== Trypanosoma cruzi Tc00.1047053509233.180 (ATP synthase subunit beta) ==

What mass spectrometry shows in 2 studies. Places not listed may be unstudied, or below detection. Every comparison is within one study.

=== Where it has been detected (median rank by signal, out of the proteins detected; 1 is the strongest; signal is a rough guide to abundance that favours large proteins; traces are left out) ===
cultured cells: #22 of 1900 (1 study)
epimastigotes: #53 of 7500 (1 study)
cultured cells: #42 of 1900 (1 study)
trypomastigotes: #75 of 3400 (1 study)
amastigotes: #96 of 4700 (1 study)